**Sus scrofa peripherin (PRPH)**

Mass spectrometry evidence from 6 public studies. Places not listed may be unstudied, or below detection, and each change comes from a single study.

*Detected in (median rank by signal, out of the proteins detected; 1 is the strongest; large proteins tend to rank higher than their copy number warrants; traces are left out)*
small intestine submucosa | #56 of 1300 (1 study)
longissimus dorsi muscle | #1200 of 5100 (1 study)
heart | #1200 of 2400 (1 study)
pancreas | #2100 of 6500 (2 studies, 2000 to 2200)
right atrium | #3400 of 5200 (1 study)
left atrium | #3500 of 5200 (1 study)
right ventricle | #3400 of 5000 (1 study)

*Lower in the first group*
6 months vs 0 months old, large-body Lijiang pigs, in longissimus dorsi muscle of large-body Lijiang pigs: 3× (n=3)
6 months vs 0 months old, small-body Lijiang pigs, in longissimus dorsi muscle of small-body Lijiang pigs: 2.6× (n=3)